**Protein abundance in Schwanniomyces etchellsii cells kept in freshwater YPD medium [1-234 of 1408]**

Schwanniomyces etchellsii is a halotolerant yeast studied for biocatalysis in seawater. In this experiment, cells were grown in freshwater YPD (yeast extract, peptone and glucose) to mid-exponential density and then moved into fresh freshwater YPD for three hours. These cells served as the unstressed control for cells moved into seawater medium. Because the genome is unsequenced, proteins were identified through homologs in related yeasts.

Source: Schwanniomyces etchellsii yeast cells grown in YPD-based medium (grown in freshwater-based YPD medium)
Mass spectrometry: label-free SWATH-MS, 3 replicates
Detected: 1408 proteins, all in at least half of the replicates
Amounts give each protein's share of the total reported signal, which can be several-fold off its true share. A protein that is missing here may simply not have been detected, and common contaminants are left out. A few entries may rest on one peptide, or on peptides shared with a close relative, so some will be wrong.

DEHA2G16082g – DEHA2G16082p [Q6BHS8] from Debaryomyces hansenii [3.3%]
B9J08_000274 – phosphopyruvate hydratase [A0A2H1A7F9] from Candidozyma auris [2.1%]
WICANDRAFT_61204 – Peptidyl-prolyl cis-trans isomerase [A0A1E3P6Z8] from Wickerhamomyces anomalus [1.7%]
CTRG_05975 – Nucleoside diphosphate kinase [C5MIT2] from Candida tropicalis [1.6%]
BN7_6658 – 60S ribosomal protein L28 [K0L0D0] from Wickerhamomyces ciferrii [1.3%]
CANTEDRAFT_124062 – ATP synthase subunit alpha [G3BAI9] from Candida tenuis [1.2%]
I3Y112 – Translation elongation factor 1-alpha from Pichia etchellsii [1.2%]
G210_2309 – 60S ribosomal (Large subunit) protein, mitochondrial, putative [M3J5M8] from Candida maltosa [1.1%]
CANTEDRAFT_116105 – Phosphoglycerate mutase [G3BBU8] from Candida tenuis [1%]
Piso0_004780 – ATP-dependent RNA helicase eIF4A [G8Y0E4] from Pichia sorbitophila [1%]
B9J08_000727 – 60S ribosomal protein L36 [A0A2H1A421] from Candidozyma auris [0.99%]
Piso0_002347 – Phosphoglycerate kinase [G8YET5] from Pichia sorbitophila [0.92%]
Piso0_004886 – 60S acidic ribosomal protein P0 [G8Y0P6] from Pichia sorbitophila [0.84%]
CAWG_02808 – 60S ribosomal protein L35 [C4YQP9] from Candida albicans [0.79%]
CORT_0H01640 – Acetyltransferase component of pyruvate dehydrogenase complex [H8XB29] from Candida orthopsilosis [0.77%]
Cd36_04360 – ATP synthase subunit alpha [B9W7N5] from Candida dubliniensis [0.77%]
CAWG_02763 – Ribosomal protein L19 [C4YQK4] from Candida albicans [0.76%]
DEHA2E22946g – DEHA2E22946p [Q6BNC3] from Debaryomyces hansenii [0.75%]
DEHA2E14498g – DEHA2E14498p [Q6BPD4] from Debaryomyces hansenii [0.74%]
GSP1 – GTP-binding nuclear protein [Q59P43] from Candida albicans [0.73%]
RHTO_04326 – 40S ribosomal protein s13 [M7WNA8] from Rhodotorula toruloides [0.69%]
HPODL_00527 – thioredoxin-dependent peroxiredoxin [W1QJG6] from Ogataea parapolymorpha [0.68%]
DEHA2G15466g – Small ribosomal subunit protein uS11 [Q6BHV6] from Debaryomyces hansenii [0.66%]
RHOBADRAFT_64853 – Fructose-bisphosphate aldolase [A0A194S5W0] from Rhodotorula graminis [0.65%]
DEHA2G14476g – DEHA2G14476p [Q6BI01] from Debaryomyces hansenii [0.62%]
CYFA0S_02e01926g – 40S ribosomal protein S8 [A0A061ALS3] from Cyberlindnera fabianii [0.59%]
DEHA2G18348g – DEHA2G18348p [Q6BHI3] from Debaryomyces hansenii [0.57%]
NCAS0A10880 – ADP/ATP translocase [Q875W6] from Naumovozyma castellii [0.55%]
LELG_01346 – 60S ribosomal protein L6 [A5DVG0] from Lodderomyces elongisporus [0.55%]
Piso0_001182 – Mannose-1-phosphate guanyltransferase [G8YPH1] from Pichia sorbitophila [0.55%]
ADH – alcohol dehydrogenase [D0V8B9] from Candida tropicalis [0.54%]
KAFR0B04430 – phosphopyruvate hydratase [H2AQT9] from Kazachstania africana [0.54%]
DEHA2A11198g – Small ribosomal subunit protein uS10 [Q6BYA0] from Debaryomyces hansenii [0.53%]
BN7_4756 – Nucleoside diphosphate kinase [K0KIX8] from Wickerhamomyces ciferrii [0.52%]
BRENAR_LOCUS3256 – ADP/ATP translocase [A0A448YNK5] from Brettanomyces naardenensis [0.51%]
B9J08_000764 – malate dehydrogenase [A0A2H1A5V9] from Candidozyma auris [0.5%]
DEHA2G13508g – DEHA2G13508p [Q6BI46] from Debaryomyces hansenii [0.49%]
BN1211_4842 – 40S ribosomal protein S16 [A0A0H5C810] from Cyberlindnera jadinii [0.48%]
HPODL_02202 – non-chaperonin molecular chaperone ATPase [W1QJL2] from Ogataea parapolymorpha [0.48%]
YALI0_E12683g – 5-methyltetrahydropteroyltriglutamate--homocysteine S-methyltransferase [Q6C638] from Yarrowia lipolytica [0.47%]
PGUG_02624 – 60S ribosomal protein L25 [A5DH73] from Meyerozyma guilliermondii [0.46%]
B9J08_000711 – 60S acidic ribosomal protein P0 [A0A2H1A5Q8] from Candidozyma auris [0.45%]
PGUG_03175 – Pyruvate decarboxylase [A5DIS4] from Meyerozyma guilliermondii [0.44%]
AWRI3580_g2565 – Phosphoglycerate kinase [A0A1E5RJR8] from Hanseniaspora uvarum [0.43%]
Piso0_003783 – Piso0_003783 protein [G8Y8A5] from Pichia sorbitophila [0.43%]
Piso0_000999 – Isocitrate dehydrogenase [NAD] subunit 2, mitochondrial [G8YS40] from Pichia sorbitophila [0.42%]
A0A202G4F4 [0.41%]
DEHA2E08338g – DEHA2E08338p [Q6BQ50] from Debaryomyces hansenii [0.4%]
ADH2 – alcohol dehydrogenase [Q75UM6] from Candida boidinii [0.4%]
KAFR0L02010 – alcohol dehydrogenase [H2B2G2] from Kazachstania africana [0.39%]
RPS13 – Ribosomal protein, small subunit, putative [B9WIE6] from Candida dubliniensis [0.38%]
HMPREF1120_07380 – Molecular chaperone HtpG [H6C6P4] from Exophiala dermatitidis [0.38%]
HPODL_02119 – 40S ribosomal protein S18-A [W1QKM4] from Ogataea parapolymorpha [0.38%]
A1Q2_08045 – Phosphoglycerate kinase [K1V195] from Trichosporon asahii [0.38%]
BOH78_3606 – 5-methyltetrahydropteroyltriglutamate--homocysteine S-methyltransferase [A0A099NV63] from Pichia kudriavzevii [0.38%]
R9XEF4 [0.37%]
NDAI0J00520 – Small ribosomal subunit protein uS7 domain-containing protein [G0WGL6] from Naumovozyma dairenensis [0.37%]
HPODL_01852 – 60S ribosomal protein L14 [W1QBJ8] from Ogataea parapolymorpha [0.36%]
CPAR2_702290 – 40S ribosomal protein S28 [G8BKF1] from Candida parapsilosis [0.36%]
Piso0_005532 – ADP/ATP translocase [G8Y284] from Pichia sorbitophila [0.36%]
DEHA2D08536g – 60S ribosomal protein L13 [Q6BSI8] from Debaryomyces hansenii [0.36%]
Piso0_000434 – Piso0_000434 protein [G8YVF4] from Pichia sorbitophila [0.35%]
Piso0_004347 – Piso0_004347 protein [G8Y8J6] from Pichia sorbitophila [0.35%]
ILV5 – Ketol-acid reductoisomerase, mitochondrial [A3LUW4] from Scheffersomyces stipitis [0.34%]
RPL31B – 60S large subunit ribosomal protein [A3LUJ7] from Scheffersomyces stipitis [0.33%]
PGUG_01405 – Triosephosphate isomerase [A5DDQ4] from Meyerozyma guilliermondii [0.33%]
BN7_5263 – Ribosomal protein [K0KX68] from Wickerhamomyces ciferrii [0.33%]
Piso0_003414 – Isocitrate dehydrogenase [NAD] subunit 1, mitochondrial [G8YI14] from Pichia sorbitophila [0.32%]
Kpol_411p11 – 40S ribosomal protein S24 [A7TRP4] from Vanderwaltozyma polyspora [0.32%]
LYS1 – Saccharopine dehydrogenase [NAD(+), L-lysine-forming] [G8BHD1] from Candida parapsilosis [0.32%]
DEHA2E02002g – ADP-ribosylation factor [Q6BQV0] from Debaryomyces hansenii [0.32%]
MPUL0F05520 – Large subunit ribosomal protein L7e [A0A4P6XTM3] from Metschnikowia aff. [0.31%]
RPL12B – 60S ribosomal protein L12-B [F2QMK4] from Komagataella phaffii [0.31%]
DEHA2E03652g – 40S ribosomal protein S27 [Q6BQN7] from Debaryomyces hansenii [0.3%]
ADH2 – alcohol dehydrogenase [W0TDP8] from Kluyveromyces marxianus [0.3%]
CANTEDRAFT_102381 – Endoplasmic reticulum chaperone BIP [G3AYE2] from Candida tenuis [0.29%]
BON22_2845 – Profilin [A0A1V2L4N1] from Cyberlindnera fabianii [0.28%]
RL27 – 60S ribosomal protein L27 [A3GHY7] from Scheffersomyces stipitis [0.28%]
EFT2 – Elongation factor 2 [A3LNB1] from Scheffersomyces stipitis [0.28%]
NCAS0I03050 – 40S ribosomal protein S22-A [G0VKD9] from Naumovozyma castellii [0.28%]
CTRG_04337 – 60S ribosomal protein L13 [C5ME45] from Candida tropicalis [0.27%]
Piso0_003990 – Piso0_003990 protein [G8YA32] from Pichia sorbitophila [0.27%]
RPL8B – 60S ribosomal protein L8 [A3GHF0] from Scheffersomyces stipitis [0.26%]
Piso0_001348 – non-chaperonin molecular chaperone ATPase [G8YMI3] from Pichia sorbitophila [0.26%]
Piso0_000062 – Aconitate hydratase, mitochondrial [G8YUF3] from Pichia sorbitophila [0.25%]
DEHA2E09966g – DEHA2E09966p [Q6BPY0] from Debaryomyces hansenii [0.25%]
CORT_0E02670 – Nhp6a non-histone chromatin component [H8X7R8] from Candida orthopsilosis [0.25%]
BRENAR_LOCUS1599 – DEKNAAC101653 [A0A448YIU6] from Brettanomyces naardenensis [0.24%]
CLUG_02034 – Ribosomal protein [C4Y1F2] from Clavispora lusitaniae [0.24%]
GNLVRS02_ARAD1D27478g – ARAD1D27478p [A0A060TAJ2] from Blastobotrys adeninivorans [0.24%]
Piso0_001423 – Small ribosomal subunit protein uS5 [G8YN47] from Pichia sorbitophila [0.23%]
A0A510P0T3 [0.23%]
CANTEDRAFT_115270 – Malate dehydrogenase [G3B970] from Candida tenuis [0.23%]
B9J08_000914 – Elongation factor 1-beta [A0A2H1A6A1] from Candidozyma auris [0.23%]
R9XFR3 [0.23%]
MBF1 – HTH cro/C1-type domain-containing protein [G8B644] from Candida parapsilosis [0.23%]
CLUG_00997 – Histidine kinase/HSP90-like ATPase domain-containing protein [C4XYH4] from Clavispora lusitaniae [0.23%]
Piso0_002401 – Phosphotransferase [G8YEY6] from Pichia sorbitophila [0.23%]
CTRG_01090 – Large ribosomal subunit protein eL38 [C5M5G0] from Candida tropicalis [0.22%]
NCAS0D03870 – Histidine kinase/HSP90-like ATPase domain-containing protein [G0VEH7] from Naumovozyma castellii [0.22%]
DEHA2F21890g – Small ribosomal subunit protein RACK1 [Q6BKH8] from Debaryomyces hansenii [0.22%]
WICANDRAFT_62257 – 60S ribosomal protein L21-A [A0A1E3P2H5] from Wickerhamomyces anomalus [0.22%]
B9J08_002921 – 40S ribosomal protein S11-A [A0A2H0ZRL1] from Candidozyma auris [0.22%]
PGUG_00294 – Transaldolase [A5DAI9] from Meyerozyma guilliermondii [0.21%]
S6E5W4 [0.21%]
Piso0_003344 – Citrate synthase [G8YHV4] from Pichia sorbitophila [0.21%]
CANTEDRAFT_113586 – 40S ribosomal protein S4 [G3BBB4] from Candida tenuis [0.21%]
G210_5404 – 60S ribosomal protein L2 [M3IT53] from Candida maltosa [0.21%]
Piso0_001331 – Piso0_001331 protein [G8YMV9] from Pichia sorbitophila [0.2%]
Piso0_001626 – Polyadenylate-binding protein [G8YLA6] from Pichia sorbitophila [0.2%]
DEHA2A13200g – DEHA2A13200p [Q6BY16] from Debaryomyces hansenii [0.2%]
KAR2 – Endoplasmic reticulum chaperone BIP [A3LN25] from Scheffersomyces stipitis [0.2%]
Piso0_001632 – Piso0_001632 protein [G8YNP0] from Pichia sorbitophila [0.2%]
Piso0_000668 – Small ribosomal subunit protein uS2 [G8YR68] from Pichia sorbitophila [0.2%]
Piso0_005235 – Piso0_005235 protein [G8Y4K1] from Pichia sorbitophila [0.2%]
PGUG_02021 – Small ribosomal subunit protein uS5 [A5DFH0] from Meyerozyma guilliermondii [0.19%]
PGUG_02910 – Isocitrate dehydrogenase [NAD] subunit 2, mitochondrial [A5DI09] from Meyerozyma guilliermondii [0.19%]
CORT_0D04850 – Succinate--CoA ligase [ADP-forming] subunit beta, mitochondrial [H8X677] from Candida orthopsilosis [0.19%]
Piso0_001678 – Ribosomal protein L19 [G8YLF4] from Pichia sorbitophila [0.19%]
HPODL_02448 – Adenosine kinase [W1Q798] from Ogataea parapolymorpha [0.19%]
PGUG_02099 – 1,3-beta-glucanosyltransferase [A5DFP8] from Meyerozyma guilliermondii [0.19%]
KLTH0G17666g – L33 [C5DNK0] from Lachancea thermotolerans [0.18%]
A0A510P2H1 [0.18%]
Piso0_001762 – Cytochrome c oxidase subunit 6, mitochondrial [G8YP12] from Pichia sorbitophila [0.18%]
PaG_06072 – ATP synthase subunit beta [W3VEK1] from Moesziomyces aphidis [0.18%]
Cd36_40330 – ATP synthase subunit beta [B9WFA1] from Candida dubliniensis [0.18%]
CANTEDRAFT_113435 – Ribosomal protein L5 [G3B2E0] from Candida tenuis [0.18%]
DEHA2F07568g – Ras-related protein SEC4 [Q6BM84] from Debaryomyces hansenii [0.18%]
PGUG_03816 – Ribosomal protein L15 [A5DKL5] from Meyerozyma guilliermondii [0.18%]
CAWG_01062 – Protein BMH2 [C4YEV4] from Candida albicans [0.18%]
Piso0_000914 – Guanylate kinase [G8YRV7] from Pichia sorbitophila [0.18%]
CANTEDRAFT_105980 – ARF/SAR superfamily protein [G3B6X7] from Candida tenuis [0.18%]
DEHA2A07128g – Large ribosomal subunit protein eL38 [Q6BYT4] from Debaryomyces hansenii [0.18%]
DEHA2G02992g – DEHA2G02992p [Q6BJE8] from Debaryomyces hansenii [0.17%]
PGUG_05294 – Aminotransferase class I/classII large domain-containing protein [A5DPU3] from Meyerozyma guilliermondii [0.17%]
Piso0_002624 – ATP synthase subunit beta [G8YFJ4] from Pichia sorbitophila [0.17%]
Piso0_005890 – Piso0_005890 protein [G8Y371] from Pichia sorbitophila [0.17%]
LELG_04250 – 60S ribosomal protein L20 [A5E3R2] from Lodderomyces elongisporus [0.17%]
PGUG_01180 – Dihydrolipoyl dehydrogenase [A5DD25] from Meyerozyma guilliermondii [0.17%]
DEHA2F06006g – Ornithine aminotransferase [Q6BMF0] from Debaryomyces hansenii [0.17%]
CANINC_004474 – 60S ribosomal protein L6 [A0A4T0WVD6] from Pichia inconspicua [0.16%]
SPOG_02529 – Large ribosomal subunit protein eL39 [S9XC38] from Schizosaccharomyces cryophilus [0.16%]
CAWG_02112 – Aconitate hydratase, mitochondrial [C4YMM9] from Candida albicans [0.16%]
ERG10 – Acetyl-CoA acetyltransferase [A0A1D8PH52] from Candida albicans [0.16%]
Piso0_003879 – Piso0_003879 protein [G8Y9S1] from Pichia sorbitophila [0.16%]
CANTEDRAFT_102161 – Translation initiation factor SU [G3AYY5] from Candida tenuis [0.16%]
DEHA2D16456g – DEHA2D16456p [Q6BRG9] from Debaryomyces hansenii [0.16%]
TRR1 – Thioredoxin reductase [F2QRC5] from Komagataella phaffii [0.16%]
TEF4 – Translation elongation factor eEF1 gamma [A3LPZ2] from Scheffersomyces stipitis [0.16%]
AWRI3580_g3308 – Sphingolipid long chain base-responsive protein LSP1 [A0A1E5RCK9] from Hanseniaspora uvarum [0.16%]
S6E154 [0.16%]
DEHA2E06600g – Serine hydroxymethyltransferase [Q6BQC6] from Debaryomyces hansenii [0.15%]
Piso0_002865 – Dihydrolipoyl dehydrogenase [G8YG67] from Pichia sorbitophila [0.15%]
CLUG_04244 – 6-phosphogluconate dehydrogenase, decarboxylating [C4Y7R6] from Clavispora lusitaniae [0.15%]
B9J08_002566 – Phosphotransferase [A0A2H0ZVW8] from Candidozyma auris [0.15%]
PGUG_01133 – ATP synthase subunit alpha [A5DCX8] from Meyerozyma guilliermondii [0.15%]
CLUG_03440 – 60S ribosomal protein L16 [C4Y5K6] from Clavispora lusitaniae [0.15%]
CAR2 – Ornithine aminotransferase [A0A1D8PL14] from Candida albicans [0.15%]
ATP1 – ATP synthase subunit alpha [F2QW09] from Komagataella phaffii [0.15%]
DEHA2B04686g – 40S ribosomal protein S26 [Q6BXA3] from Debaryomyces hansenii [0.14%]
Piso0_004289 – Succinate dehydrogenase [ubiquinone] flavoprotein subunit, mitochondrial [G8Y804] from Pichia sorbitophila [0.14%]
CANTEDRAFT_114406 – HAD-like protein [G3B746] from Candida tenuis [0.14%]
CLUG_03897 – phosphopyruvate hydratase [C4Y6W3] from Clavispora lusitaniae [0.14%]
CaJ7.0053 – 3-isopropylmalate dehydrogenase [G1UAJ1] from Candida albicans [0.14%]
MPUL0A04060 – 60S acidic ribosomal protein P0 [A0A4P6XEN7] from Metschnikowia aff. [0.14%]
B0LCF0 – Cytochrome c oxidase subunit 2 from Pichia etchellsii [0.14%]
PGUG_01282 – Transketolase [A5DDD1] from Meyerozyma guilliermondii [0.14%]
CANTEDRAFT_96523 – Transketolase [G3AW89] from Candida tenuis [0.14%]
DEHA2E11594g – DEHA2E11594p [Q6BPQ7] from Debaryomyces hansenii [0.14%]
PGUG_02547 – 10 kDa heat shock protein, mitochondrial [A5DGZ6] from Meyerozyma guilliermondii [0.14%]
PGUG_03470 – Clp R domain-containing protein [A5DJL9] from Meyerozyma guilliermondii [0.14%]
act1 – Actin [Q9P3Z4] from Pichia etchellsii [0.13%]
A1Q2_01565 – dihydrolipoyllysine-residue succinyltransferase [K1VJ15] from Trichosporon asahii [0.13%]
HPODL_00111 – Saccharopine dehydrogenase [NAD(+), L-lysine-forming] [W1QKJ3] from Ogataea parapolymorpha [0.13%]
CORT_0D05820 – Aconitate hydratase, mitochondrial [H8X5G4] from Candida orthopsilosis [0.13%]
CLUG_01488 – Serine/threonine-protein phosphatase [C4XZV6] from Clavispora lusitaniae [0.13%]
PGUG_01956 – non-chaperonin molecular chaperone ATPase [A5DFA5] from Meyerozyma guilliermondii [0.13%]
RPS6A – 40S ribosomal protein S6 [F2R095] from Komagataella phaffii [0.13%]
Q6JED5 – Translation elongation factor from Debaryomyces hansenii [0.13%]
BOH78_2550 – Acetyl-CoA hydrolase [A0A1V2LP13] from Pichia kudriavzevii [0.13%]
MET6 – 5-methyltetrahydropteroyltriglutamate--homocysteine S-methyltransferase [W0TKF9] from Kluyveromyces marxianus [0.13%]
KLLA0_D12958g – KLLA0D12958p [Q6CQZ9] from Kluyveromyces lactis [0.13%]
SEC53 – Phosphomannomutase [F8SL14] from Rhodotorula mucilaginosa [0.13%]
MIR1 – Mitochondrial phosphate carrier protein [W0T7F3] from Kluyveromyces marxianus [0.13%]
MPUL0A08080 – NADH-cytochrome b5 reductase [A0A4P6XFL1] from Metschnikowia aff. [0.13%]
PGUG_01171 – 60S ribosomal protein L10 [A5DD16] from Meyerozyma guilliermondii [0.13%]
CORT_0F03500 – Eukaryotic translation initiation factor 5A [H8X9A9] from Candida orthopsilosis [0.13%]
AWRI3580_g2190 – Ribosomal protein [A0A1E5RRV4] from Hanseniaspora uvarum [0.13%]
RPL3 – Large ribosomal subunit protein uL3 [Q59LS1] from Candida albicans [0.12%]
AWRI3580_g273 – Fructose-bisphosphate aldolase [A0A1E5S0H6] from Hanseniaspora uvarum [0.12%]
BN1211_2452 – Glutathione peroxidase [A0A0H5C3C5] from Cyberlindnera jadinii [0.12%]
CANTEDRAFT_114485 – asparagine--tRNA ligase [G3B591] from Candida tenuis [0.12%]
DEHA2B05544g – DEHA2B05544p [Q6BX68] from Debaryomyces hansenii [0.12%]
R9XBV0 [0.12%]
BN7_2515 – YL17 [K0KNJ6] from Wickerhamomyces ciferrii [0.12%]
A0A512UKM1 [0.12%]
DEHA2E07722g – glycine--tRNA ligase [Q6BQ74] from Debaryomyces hansenii [0.12%]
A0A202G7V2 [0.12%]
Ecym_6084 – Ribosomal protein L15 [G8JV01] from Eremothecium cymbalariae [0.12%]
G210_0408 – ATP synthase subunit 4 [M3K6G1] from Candida maltosa [0.12%]
TPHA0D02350 – Sterol 24-C-methyltransferase [G8BSQ1] from Tetrapisispora phaffii [0.11%]
A0A512UCU7 [0.11%]
G210_0532 – Heat shock protein 60, mitochondrial [M3IQQ3] from Candida maltosa [0.11%]
BN7_4245 – L8 [K0KRK8] from Wickerhamomyces ciferrii [0.11%]
Piso0_001675 – Piso0_001675 protein [G8YLF1] from Pichia sorbitophila [0.11%]
G210_1718 – Heat shock protein Hsp88 [M3IN39] from Candida maltosa [0.11%]
G210_1576 – Ribosomal protein, large subunit, putative [M3JZT6] from Candida maltosa [0.11%]
PGUG_03558 – Cytochrome c [A5DJV7] from Meyerozyma guilliermondii [0.11%]
Piso0_000224 – Nascent polypeptide-associated complex subunit alpha [G8YUV3] from Pichia sorbitophila [0.11%]
AWRI3580_g624 – Guanylate kinase [A0A1E5RXI8] from Hanseniaspora uvarum [0.11%]
A0A510PBP6 [0.11%]
KAFR0H03160 – Isocitrate dehydrogenase [NADP] [H2AZH0] from Kazachstania africana [0.1%]
MPUL0D06290 – Phosphomannomutase [A0A4V1AEK7] from Metschnikowia aff. [0.1%]
IPP1 – Inorganic pyrophosphatase [A3LTU4] from Scheffersomyces stipitis [0.1%]
CYBJADRAFT_167050 – Phosphoribosylaminoimidazole-succinocarboxamide synthase [A0A1E4S4K1] from Cyberlindnera jadinii [0.1%]
CANTEDRAFT_115525 – Ribosomal protein L2 [G3B4L9] from Candida tenuis [0.1%]
RPS0 – Small ribosomal subunit protein uS2 [M3K597] from Candida maltosa [0.1%]
BON22_4808 – phosphopyruvate hydratase [A0A061B1C1] from Cyberlindnera fabianii [0.1%]
DEHA2F08514g – homocitrate synthase [Q6BM39] from Debaryomyces hansenii [0.1%]
B9J08_003238 – Elongation factor Tu [A0A2H0ZLX9] from Candidozyma auris [0.1%]
LSP1 – Long chain base Stimulates Phosphorylation [A3GG33] from Scheffersomyces stipitis [0.1%]
DEHA2F13156g – Glucose-6-phosphate isomerase [Q6BLI5] from Debaryomyces hansenii [0.1%]
Piso0_003872 – Calmodulin [G8Y6U9] from Pichia sorbitophila [0.1%]
PGUG_04085 – C-1-tetrahydrofolate synthase, cytoplasmic [A5DLD4] from Meyerozyma guilliermondii [0.1%]
DEHA2F25564g – ATP synthase subunit d, mitochondrial [Q6BK20] from Debaryomyces hansenii [0.099%]
GND2 – 6-phosphogluconate dehydrogenase, decarboxylating [F2QWW3] from Komagataella phaffii [0.097%]
CTRG_05657 – 40S ribosomal protein S12 [C5MHW4] from Candida tropicalis [0.097%]
CTRG_00747 – Citrate synthase [C5M3V8] from Candida tropicalis [0.096%]
DEHA2B06358g – DEHA2B06358p [B5RSY7] from Debaryomyces hansenii [0.096%]
G210_1557 – 40S ribosomal protein S25 [M3JZX6] from Candida maltosa [0.095%]
Piso0_003936 – Elongation factor Tu [G8Y712] from Pichia sorbitophila [0.095%]
KNAG0M00920 – Elongation factor Tu [J7RDJ1] from Huiozyma naganishii [0.095%]
A0A2H1A7D4 [0.094%]
A0A202G9E1 [0.094%]

The top of the list consists of glycolytic and fermentative enzymes (enolase, phosphoglycerate kinase and mutase, aldolase, pyruvate decarboxylase, alcohol dehydrogenases), ribosomal proteins, translation factors and mitochondrial ATP synthase, as expected for growing yeast on glucose. Many entries are named only by the locus code of a homolog in another yeast species.